## PDI3 (Protein disulfide-isomerase), Triticum aestivum

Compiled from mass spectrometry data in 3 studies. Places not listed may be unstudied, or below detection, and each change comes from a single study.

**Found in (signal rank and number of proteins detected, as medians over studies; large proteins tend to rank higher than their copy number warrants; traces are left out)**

root	#37 of 6100 (1 study)
sourdough bread (microbial community with Triticum aestivum)	#38 of 1800 (1 study)
yeast bread (Triticum aestivum with Saccharomyces cerevisiae)	#43 of 1400 (1 study)

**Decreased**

leaves of hydroponically grown wheat seedlings (cultivar Leningradskaya 6); drought (20% PEG-6000, 8 days) vs control: 1.4x (n=3)